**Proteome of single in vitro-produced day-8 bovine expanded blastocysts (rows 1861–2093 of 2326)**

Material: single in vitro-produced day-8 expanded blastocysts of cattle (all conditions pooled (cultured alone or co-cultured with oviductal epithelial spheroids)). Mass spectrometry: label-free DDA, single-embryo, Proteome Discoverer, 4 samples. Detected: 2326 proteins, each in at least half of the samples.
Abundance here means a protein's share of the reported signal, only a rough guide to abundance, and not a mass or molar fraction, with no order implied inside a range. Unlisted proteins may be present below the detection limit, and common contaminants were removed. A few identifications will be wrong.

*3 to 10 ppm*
gene,protein
A0AAA9RYL9,"submitted name: PYM homolog 1, exon junction complex associated factor"
A0AAA9TEU1,Scaffold attachment factor B1
AAK1,AP2-associated protein kinase 1
AAMP,Angio-associated migratory cell protein
ABCB7,"Iron-sulfur clusters transporter ABCB7, mitochondrial"
ABHD16A,Phosphatidylserine lipase ABHD16A
ACACA,Acetyl-CoA carboxylase 1
ACO1,Cytoplasmic aconitate hydratase
ACTBL2,submitted name: Actin beta like 2
ADAR,Double-stranded RNA-specific adenosine deaminase
ADD1,Alpha-adducin
ADPRS,ADP-ribosylhydrolase ARH3
AGTRAP,submitted name: Angiotensin II receptor associated protein
AHCTF1,submitted name: AT-hook containing transcription factor 1
AIFM2,Ferroptosis suppressor protein 1
AIMP2,Aminoacyl tRNA synthase complex-interacting multifunctional protein 2
ANXA7,Annexin
AP-B,Aminopeptidase B
APLP2,Amyloid beta precursor like protein 2
AQR,RNA helicase aquarius
ARFGAP2,ADP-ribosylation factor GTPase-activating protein 2
ARFIP1,submitted name: ADP ribosylation factor interacting protein 1
ARGLU1,Arginine and glutamate-rich protein 1
ARHGAP8,submitted name: Rho GTPase activating protein 8
ARHGEF7,submitted name: Rho guanine nucleotide exchange factor 7
ARPC1B,submitted name: Actin related protein 2/3 complex subunit 1B
ATL3,submitted name: Atlastin GTPase 3
BAZ1B,Tyrosine-protein kinase BAZ1B
BCAS2,Pre-mRNA-splicing factor SPF27
BCAT1,Branched-chain-amino-acid aminotransferase
BMS1,submitted name: BMS1 ribosome biosis factor
BTRC,submitted name: Beta-transducin repeat containing E3 ubiquitin protein ligase
CAMLG,Guided entry of tail-anchored proteins factor
CBS,Cystathionine beta-synthase
CBX1,submitted name: Chromobox 1
CCDC86,Coiled-coil domain-containing protein 86
CCDC9,submitted name: Coiled-coil domain containing 9
CDK11B,cyclin-dependent kinase
CDV3,submitted name: CDV3 homolog
CHMP1A,submitted name: Charged multivesicular body protein 1A
CHTOP,submitted name: Chromatin target of PRMT1
CKAP2,submitted name: Cytoskeleton associated protein 2
CLNS1A,Methylosome subunit pICln
CMPK1,UMP-CMP kinase
CNOT9,CCR4-NOT transcription complex subunit 9
COL1A1,Collagen alpha-1(I) chain
COMMD4,submitted name: COMM domain containing 4
COPZ1,Coatomer subunit zeta
CP,ferroxidase
CPB2,Carboxypeptidase B2
CPSF1,Cleavage and polyadenylation specificity factor subunit 1
CPSF2,Cleavage and polyadenylation specificity factor subunit 2
CRELD2,protein disulfide-isomerase
CRLF3,Cytokine receptor-like factor 3
CUTA,Protein CutA
CXADR,submitted name: CXADR Ig-like cell adhesion molecule
CYRIB,submitted name: CYFIP related Rac1 interactor B
DAP3,Small ribosomal subunit protein mS29
DDX10,ATP-dependent RNA helicase
DDX24,ATP-dependent RNA helicase
DDX27,Probable ATP-dependent RNA helicase DDX27
DDX47,Probable ATP-dependent RNA helicase DDX47
DENR,Density-regulated protein
DERL1,Derlin-1
DHFR,Dihydrofolate reductase
DHX36,ATP-dependent DNA/RNA helicase DHX36
DNAJB6,submitted name: DnaJ heat shock protein family (Hsp40) member B6
DNAJC13,submitted name: DnaJ heat shock protein family (Hsp40) member C13
DNTTIP2,Deoxynucleotidyltransferase terminal-interacting protein 2
DPPA4,submitted name: Developmental pluripotency associated 4
DPY30,Protein dpy-30 homolog
DUT,Deoxyuridine 5'-triphosphate nucleotidohydrolase
EDC4,Enhancer of mRNA-decapping protein 4
EIF2B4,Translation initiation factor eIF2B subunit delta
ELOVL1,Elongation of very long chain fatty acids protein 1
EMC8,submitted name: ER membrane protein complex subunit 8
EML4,Echinoderm microtubule-associated protein-like 4
ERICH5,submitted name: Glutamate rich 5
FAF2,FAS-associated factor 2
FAM169A,submitted name: Family with sequence similarity 169 member A
FAM3C,Protein FAM3C
FAR1,Fatty acyl-CoA reductase
GALT,Galactose-1-phosphate uridylyltransferase
GAPVD1,submitted name: GTPase activating protein and VPS9 domains 1
GCDH,"Glutaryl-CoA dehydrogenase, mitochondrial"
GCLM,Glutamate--cysteine ligase regulatory subunit
GGA1,"submitted name: Golgi associated, gamma adaptin ear containing, ARF binding protein 1"
GIPC1,submitted name: GIPC PDZ domain containing family member 1
GNAQ,Guanine nucleotide-binding protein subunit alpha
GNL1,Guanine nucleotide-binding protein-like 1
GOLGA4,submitted name: Golgin A4
GOLGA7,Golgin subfamily A member 7
GPCPD1,Glycerophosphocholine phosphodiesterase GPCPD1
GPHN,Gephyrin
GRSF1,G-rich sequence factor 1
GTF2F1,General transcription factor IIF subunit 1
HDAC8,Histone deacetylase 8
HMOX1,Heme oxygenase 1
HSPA14,Heat shock 70 kDa protein 14
ISYNA1,Inositol-3-phosphate synthase 1
JPT2,submitted name: Jupiter microtubule associated homolog 2
KIF2A,Kinesin-like protein
KNG2,Kininogen-2
LACTB,"Serine beta-lactamase-like protein LACTB, mitochondrial"
LANCL1,Glutathione S-transferase LANCL1
LGALS9,Galectin
LNPK,Endoplasmic reticulum junction formation protein lunapark
LOC515358,PUA domain-containing protein
LOC785216,Glutathione S-transferase omega
LRBA,Lipopolysaccharide-responsive and beige-like anchor protein
LRG1,submitted name: Leucine rich alpha-2-glycoprotein 1
LRRC57,Leucine-rich repeat-containing protein 57
LSM14A,submitted name: LSM14A mRNA processing body assembly factor
LSM6,U6 snRNA-associated Sm-like protein LSm6
LUC7L2,Luc7-like protein
LUM,Lumican
MAPK3,Mitogen-activated protein kinase
MFAP1,Microfibrillar-associated protein 1
MPST,Sulfurtransferase
MRI1,Methylthioribose-1-phosphate isomerase
MRPL22,Large ribosomal subunit protein uL22m
MRPL3,Large ribosomal subunit protein uL3m
MRPL37,Large ribosomal subunit protein mL37
MRPL39,Large ribosomal subunit protein mL39
MRPL49,Large ribosomal subunit protein mL49
MRPS23,Small ribosomal subunit protein mS23
MTA2,submitted name: Metastasis associated 1 family member 2
MUC1,Mucin-1
MYCBP,submitted name: MYC binding protein
NAPA,submitted name: NSF attachment protein alpha
NAXD,ATP-dependent (S)-NAD(P)H-hydrate dehydratase
NCAPD2,Condensin complex subunit 1
NCKAP1,Nck-associated protein 1
NDUFAF4,NADH dehydrogenase [ubiquinone] 1 alpha subcomplex assembly factor 4
NDUFB4,NADH dehydrogenase [ubiquinone] 1 beta subcomplex subunit 4
NEU1,Sialidase-1
NHLRC3,NHL repeat-containing protein 3
NPL,N-acetylneuraminate lyase
NUDCD1,NudC domain-containing protein 1
NUDCD3,NudC domain-containing protein 3
NUDT9,submitted name: Nudix hydrolase 9
NUP37,Nucleoporin Nup37
OGDHL,"2-oxoglutarate dehydrogenase-like, mitochondrial"
PACSIN3,submitted name: Protein kinase C and casein kinase substrate in neurons 3
PARD6B,submitted name: Par-6 family cell polarity regulator beta
PBK,submitted name: PBK protein
PCK2,Phosphoenolpyruvate carboxykinase
PDPK1,3-phosphoinositide-dependent protein kinase 1
PELP1,"submitted name: Proline, glutamate and leucine rich protein 1"
PGS1,CDP-diacylglycerol--glycerol-3-phosphate 3-phosphatidyltransferase
PIGS,submitted name: Phosphatidylinositol glycan anchor biosynthesis class S
PIN1,Peptidyl-prolyl cis-trans isomerase
PLOD3,procollagen-lysine 5-dioxygenase
PMPCA,Mitochondrial-processing peptidase subunit alpha
PMPCB,Mitochondrial-processing peptidase subunit beta
POLR2A,DNA-directed RNA polymerase II subunit RPB1
POSTN,Periostin
PPP5C,Serine/threonine-protein phosphatase
PRPF38A,Pre-mRNA-splicing factor 38A
PRPF4,U4/U6 small nuclear ribonucleoprotein Prp4
PSME1,Proteasome activator complex subunit 1
PSME4,Proteasome activator complex subunit 4
PSMG2,Proteasome assembly chaperone 2
PTCD3,Small ribosomal subunit protein mS39
PTGES3L,Alanyl-tRNA editing protein Aarsd1
PUDP,submitted name: Pseudouridine 5'-phosphatase
Q2EGT5,submitted name: Calmegin-like
RAB5B,small monomeric GTPase
RAB9A,small monomeric GTPase
RAD23A,UV excision repair protein RAD23
RASA1,Ras GTPase-activating protein 1
RBM27,RNA-binding protein 27
RBM34,RNA-binding protein 34
RFC2,Replication factor C subunit 2
RFC5,Replication factor C subunit 5
RGN,Regucalcin
RHOG,Rho-related GTP-binding protein RhoG
RNMT,mRNA cap guanine-N(7) methyltransferase
RPAP3,RNA polymerase II-associated protein 3
RRAGC,Ras-related GTP-binding protein
RRM2,Ribonucleoside-diphosphate reductase subunit M2
SAFB2,submitted name: Scaffold attachment factor B2
SART1,"submitted name: Spliceosome associated factor 1, recruiter of U4/U6.U5 tri-snRNP"
SBDS,Ribosome maturation protein SBDS
SELENOK,Selenoprotein K
SERPINA3-3,Serpin domain-containing protein
SH3GL1,Endophilin-A2
SH3GLB2,Endophilin-B2
SHTN1,Shootin-1
SIRT5,"NAD-dependent protein deacylase sirtuin-5, mitochondrial"
SLC25A31,ADP/ATP translocase
SLC35F6,Solute carrier family 35 member F6
SPR,Sepiapterin reductase
SPTAN1,"Spectrin alpha chain, non-erythrocytic 1"
STAG2,Cohesin subunit SA
STRA6,Receptor for retinol uptake STRA6
STX12,Syntaxin-12
STXBP3,Syntaxin-binding protein 3
SURF6,Surfeit locus protein 6
TAOK3,Serine/threonine-protein kinase TAO3
TBL2,Transducin beta-like protein 2
THOC2,THO complex subunit 2
TIPRL,TIP41-like protein
TK1,Thymidine kinase
TLE3,"submitted name: TLE family member 3, transcriptional corepressor"
TMEM214,submitted name: Transmembrane protein 214
TMEM41B,Transmembrane protein 41B
TMX4,submitted name: TMX4 protein
TNPO3,Transportin-3
TP53BP1,TP53-binding protein 1
TPM2,submitted name: Tropomyosin 2
TRIM33,E3 ubiquitin-protein ligase TRIM33
TRMT1L,tRNA (guanine(27)-N(2))-dimethyltransferase
TRMT2A,tRNA (uracil-5-)-methyltransferase homolog A
TSPAN14,Tetraspanin
TXLNA,submitted name: Taxilin alpha
UAP1,UDP-N-acetylhexosamine pyrophosphorylase
UBA6,Ubiquitin-like modifier-activating enzyme 6
UBL4A,Ubiquitin-like protein 4A
UCHL5,Ubiquitin carboxyl-terminal hydrolase
USP10,Ubiquitin carboxyl-terminal hydrolase
UTP18,U3 small nucleolar RNA-associated protein 18 homolog
VAMP7,Vesicle-associated membrane protein 7
VPS25,Vacuolar protein-sorting-associated protein 25
VPS35L,submitted name: VPS35 endosomal protein sorting factor like
VPS37B,submitted name: VPS37B subunit of ESCRT-I
VTI1B,Vesicle transport through interaction with t-SNAREs homolog 1B
WASL,Actin nucleation-promoting factor WASL
WBP11,submitted name: WW domain binding protein 11
XPOT,Exportin-T
YTHDF3,YTH domain-containing family protein
ZBTB10,submitted name: Zinc finger and BTB domain containing 10
ZC3H18,submitted name: Zinc finger CCCH-type containing 18